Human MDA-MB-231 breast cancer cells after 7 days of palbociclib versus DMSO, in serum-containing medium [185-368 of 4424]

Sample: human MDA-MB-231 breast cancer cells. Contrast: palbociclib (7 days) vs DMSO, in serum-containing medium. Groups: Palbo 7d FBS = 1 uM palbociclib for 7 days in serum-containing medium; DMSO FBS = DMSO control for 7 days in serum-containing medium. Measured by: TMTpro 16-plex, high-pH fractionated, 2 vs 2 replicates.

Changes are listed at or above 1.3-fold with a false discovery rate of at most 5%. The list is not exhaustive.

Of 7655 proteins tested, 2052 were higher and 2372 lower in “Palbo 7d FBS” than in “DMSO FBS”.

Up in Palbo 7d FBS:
MVD [P53602]: 3.1-fold, 2/2 agree; SDC2 [P34741]: 3.1-fold, 2/2 agree; HMGCL [P35914]: 3.1-fold, 2/2 agree; MXRA8 [Q9BRK3]: 3.1-fold, 2/2 agree; UGCG [Q16739]: 3.1-fold, 2/2 agree; APP [P05067]: 3.1-fold, 2/2 agree; IL13RA1 [P78552]: 3.1-fold, 2/2 agree; SLC25A1 [P53007]: 3.1-fold, 2/2 agree.
F2RL1 [P55085]: 3.1-fold, 2/2 agree; DNASE1L1 [P49184]: 3.1-fold, 2/2 agree; DYSF [O75923]: 3.1-fold, 2/2 agree; MMP14 [P50281]: 3.1-fold, 2/2 agree; COL5A1 [P20908]: 3.1-fold, 2/2 agree; ARL6IP5 [O75915]: 3.1-fold, 2/2 agree; CDA [P32320]: 3.1-fold, 2/2 agree; CTSS [P25774]: 3.1-fold, 2/2 agree.
GINM1 [Q9NU53]: 3.1-fold, 2/2 agree; CAVIN2 [O95810]: 3.1-fold, 2/2 agree; SERPINB1 [P30740]: 3-fold, 2/2 agree; KRT7 [P08729]: 3-fold, 2/2 agree; DHCR7 [Q9UBM7]: 3-fold, 2/2 agree; PTPRS [Q13332]: 3-fold, 2/2 agree; PLSCR3 [Q9NRY6]: 3-fold, 2/2 agree; ABCD1 [P33897]: 3-fold, 2/2 agree.
LAPTM5 [Q13571]: 3-fold, 2/2 agree; ITM2C [Q9NQX7]: 3-fold, 2/2 agree; ABCA1 [O95477]: 3-fold, 2/2 agree; RAB6B [Q9NRW1]: 3-fold, 2/2 agree; PNMA2 [Q9UL42]: 3-fold, 2/2 agree; CST3 [P01034]: 3-fold, 2/2 agree; ARL8A [Q96BM9]: 3-fold, 2/2 agree; FTH1 [P02794]: 2.9-fold, 2/2 agree.
AMPD3 [Q01432]: 2.9-fold, 2/2 agree; MAP1LC3B [Q9GZQ8]: 2.9-fold, 2/2 agree; SLC2A3 [P11169]: 2.9-fold, 2/2 agree; SFXN3 [Q9BWM7]: 2.9-fold, 2/2 agree; RAB11FIP5 [Q9BXF6]: 2.9-fold, 2/2 agree; HFE [Q30201]: 2.9-fold, 2/2 agree; LRP1 [Q07954]: 2.9-fold, 2/2 agree; TGFB2 [P61812]: 2.9-fold, 2/2 agree.
TCIRG1 [Q13488]: 2.9-fold, 2/2 agree; PLD1 [Q13393]: 2.9-fold, 2/2 agree; TTYH3 [Q9C0H2]: 2.9-fold, 2/2 agree; LLGL2 [Q6P1M3]: 2.9-fold, 2/2 agree; LGALS9 [O00182]: 2.9-fold, 2/2 agree; PAM [P19021]: 2.9-fold, 2/2 agree; F2R [P25116]: 2.9-fold, 2/2 agree; ENTPD3 [O75355]: 2.8-fold, 2/2 agree.
MCEE [Q96PE7]: 2.8-fold, 2/2 agree; TANGO2 [Q6ICL3]: 2.8-fold, 2/2 agree; SYNPO [Q8N3V7]: 2.8-fold, 2/2 agree; MELTF [P08582]: 2.8-fold, 2/2 agree; GSN [P06396]: 2.8-fold, 2/2 agree; PIEZO1 [Q92508]: 2.8-fold, 2/2 agree; ABHD12 [Q8N2K0]: 2.8-fold, 2/2 agree; WIPI1 [Q5MNZ9]: 2.8-fold, 2/2 agree.
IDI1 [Q13907]: 2.8-fold, 2/2 agree; RHBDF1 [Q96CC6]: 2.8-fold, 2/2 agree; IFITM2 [Q01629]: 2.8-fold, 2/2 agree; LOXL4 [Q96JB6]: 2.8-fold, 2/2 agree; CLIC2 [O15247]: 2.8-fold, 2/2 agree; PTX3 [P26022]: 2.8-fold, 2/2 agree; PLEKHB2 [Q96CS7]: 2.8-fold, 2/2 agree; GSTT2B [P0CG30]: 2.7-fold, 2/2 agree.
CD151 [P48509]: 2.7-fold, 2/2 agree; TSPAN3 [O60637]: 2.7-fold, 2/2 agree; PALM [O75781]: 2.7-fold, 2/2 agree; ADAMTS1 [Q9UHI8]: 2.7-fold, 2/2 agree; HDAC5 [Q9UQL6]: 2.7-fold, 2/2 agree; SPANXA1 [Q9NS26]: 2.7-fold, 2/2 agree; MYADM [Q96S97]: 2.7-fold, 2/2 agree; BNIP3 [Q12983]: 2.7-fold, 2/2 agree.
TUBA1A [Q71U36]: 2.7-fold, 2/2 agree; ADGRL3 [Q9HAR2]: 2.7-fold, 2/2 agree; ALDH2 [P05091]: 2.7-fold, 2/2 agree; ACAA1 [P09110]: 2.7-fold, 2/2 agree; ETFA [P13804]: 2.7-fold, 2/2 agree; TNFRSF21 [O75509]: 2.7-fold, 2/2 agree; LAMA5 [O15230]: 2.7-fold, 2/2 agree; FAM114A1 [Q8IWE2]: 2.6-fold, 2/2 agree.
BPHL [Q86WA6]: 2.6-fold, 2/2 agree; RMDN2 [Q96LZ7]: 2.6-fold, 2/2 agree; NIPSNAP1 [Q9BPW8]: 2.6-fold, 2/2 agree; TSPAN9 [O75954]: 2.6-fold, 2/2 agree; AK3 [Q9UIJ7]: 2.6-fold, 2/2 agree; TSPO [P30536]: 2.6-fold, 2/2 agree; SPINT2 [O43291]: 2.6-fold, 2/2 agree; APLP2 [Q06481]: 2.6-fold, 2/2 agree.
STX12 [Q86Y82]: 2.6-fold, 2/2 agree; DHRS1 [Q96LJ7]: 2.6-fold, 2/2 agree; NBR1 [Q14596]: 2.6-fold, 2/2 agree; TNFRSF10B [O14763]: 2.6-fold, 2/2 agree.

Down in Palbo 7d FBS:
UBE2C [O00762]: 3.4-fold, 2/2 agree; IFRD2 [Q12894]: 3.4-fold, 2/2 agree; SLC7A2 [P52569]: 3.4-fold, 2/2 agree; ZWINT [O95229]: 3.4-fold, 2/2 agree; ESF1 [Q9H501]: 3.4-fold, 2/2 agree; SOX9 [P48436]: 3.4-fold, 2/2 agree; WDHD1 [O75717]: 3.4-fold, 2/2 agree; PRIM2 [P49643]: 3.3-fold, 2/2 agree; CENPS [Q8N2Z9]: 3.3-fold, 2/2 agree; GINS2 [Q9Y248]: 3.3-fold, 2/2 agree; ECT2 [Q9H8V3]: 3.3-fold, 2/2 agree; CHEK1 [O14757]: 3.3-fold, 2/2 agree; TFAP4 [Q01664]: 3.3-fold, 2/2 agree; POLE4 [Q9NR33]: 3.3-fold, 2/2 agree; CDC7 [O00311]: 3.3-fold, 2/2 agree; CDC25B [P30305]: 3.3-fold, 2/2 agree; UTP20 [O75691]: 3.3-fold, 2/2 agree; SMC3 [Q9UQE7]: 3.3-fold, 2/2 agree; SKA1 [Q96BD8]: 3.3-fold, 2/2 agree; POLD3 [Q15054]: 3.2-fold, 2/2 agree.
CDC6 [Q99741]: 3.2-fold, 2/2 agree; CKS1B [P61024]: 3.2-fold, 2/2 agree; PPAN [Q9NQ55]: 3.2-fold, 2/2 agree; H2AC6 [Q93077]: 3.2-fold, 2/2 agree; FBXO5 [Q9UKT4]: 3.2-fold, 2/2 agree; EMG1 [Q92979]: 3.2-fold, 2/2 agree; HMGB1 [P09429]: 3.2-fold, 2/2 agree; RFC4 [P35249]: 3.2-fold, 2/2 agree; DDX52 [Q9Y2R4]: 3.2-fold, 2/2 agree; DDX55 [Q8NHQ9]: 3.2-fold, 2/2 agree; MCMBP [Q9BTE3]: 3.2-fold, 2/2 agree; CDCA5 [Q96FF9]: 3.2-fold, 2/2 agree; SPOUT1 [Q5T280]: 3.2-fold, 2/2 agree; NOLC1 [Q14978]: 3.1-fold, 2/2 agree; PNO1 [Q9NRX1]: 3.1-fold, 2/2 agree; POLE2 [P56282]: 3.1-fold, 2/2 agree; LIG1 [P18858]: 3.1-fold, 2/2 agree; FOSL1 [P15407]: 3.1-fold, 2/2 agree; GINS3 [Q9BRX5]: 3.1-fold, 2/2 agree; DLGAP5 [Q15398]: 3.1-fold, 2/2 agree.
UBTF [P17480]: 3.1-fold, 2/2 agree; RAD54B [Q9Y620]: 3.1-fold, 2/2 agree; INCENP [Q9NQS7]: 3.1-fold, 2/2 agree; CCNE2 [O96020]: 3.1-fold, 2/2 agree; PARP1 [P09874]: 3.1-fold, 2/2 agree; TCF12 [Q99081]: 3.1-fold, 2/2 agree; PRC1 [O43663]: 3.1-fold, 2/2 agree; KIFC1 [Q9BW19]: 3.1-fold, 2/2 agree; UHRF1 [Q96T88]: 3.1-fold, 2/2 agree; GABPB1 [Q06547]: 3.1-fold, 2/2 agree; NUFIP1 [Q9UHK0]: 3.1-fold, 2/2 agree; GINS4 [Q9BRT9]: 3.1-fold, 2/2 agree; ZNF706 [Q9Y5V0]: 3.1-fold, 2/2 agree; RAD51AP1 [Q96B01]: 3-fold, 2/2 agree; VRK1 [Q99986]: 3-fold, 2/2 agree; MUTYH [Q9UIF7]: 3-fold, 2/2 agree; LMNB1 [P20700]: 3-fold, 2/2 agree; OBI1 [Q5W0B1]: 3-fold, 2/2 agree; ASTE1 [Q2TB18]: 3-fold, 2/2 agree; IMP4 [Q96G21]: 3-fold, 2/2 agree.
ORC6 [Q9Y5N6]: 3-fold, 2/2 agree; NOM1 [Q5C9Z4]: 3-fold, 2/2 agree; ZNF830 [Q96NB3]: 3-fold, 2/2 agree; MBD3 [O95983]: 3-fold, 2/2 agree; MPHOSPH10 [O00566]: 3-fold, 2/2 agree; RIF1 [Q5UIP0]: 3-fold, 2/2 agree; FRG1 [Q14331]: 3-fold, 2/2 agree; QSER1 [Q2KHR3]: 3-fold, 2/2 agree; CENPQ [Q7L2Z9]: 2.9-fold, 2/2 agree; DTL [Q9NZJ0]: 2.9-fold, 2/2 agree; CCNB2 [O95067]: 2.9-fold, 2/2 agree; POLA1 [P09884]: 2.9-fold, 2/2 agree; CCDC12 [Q8WUD4]: 2.9-fold, 2/2 agree; METTL1 [Q9UBP6]: 2.9-fold, 2/2 agree; NUF2 [Q9BZD4]: 2.9-fold, 2/2 agree; POLR3G [O15318]: 2.9-fold, 2/2 agree; RNASEH2B [Q5TBB1]: 2.9-fold, 2/2 agree; DNTTIP2 [Q5QJE6]: 2.9-fold, 2/2 agree; DDX18 [Q9NVP1]: 2.9-fold, 2/2 agree; KIF20A [O95235]: 2.9-fold, 2/2 agree.
GPATCH11 [Q8N954]: 2.9-fold, 2/2 agree; MORF4L2 [Q15014]: 2.9-fold, 2/2 agree; POLR1G [O15446]: 2.9-fold, 2/2 agree; MIS18BP1 [Q6P0N0]: 2.9-fold, 2/2 agree; USP22 [Q9UPT9]: 2.9-fold, 2/2 agree; EPC2 [Q52LR7]: 2.9-fold, 2/2 agree; C19orf53 [Q9UNZ5]: 2.9-fold, 2/2 agree; AURKA [O14965]: 2.9-fold, 2/2 agree; CDK1 [P06493]: 2.9-fold, 2/2 agree; RIOX2 [Q8IUF8]: 2.9-fold, 2/2 agree; PSIP1 [O75475]: 2.9-fold, 2/2 agree; APOBEC3B [Q9UH17]: 2.9-fold, 2/2 agree.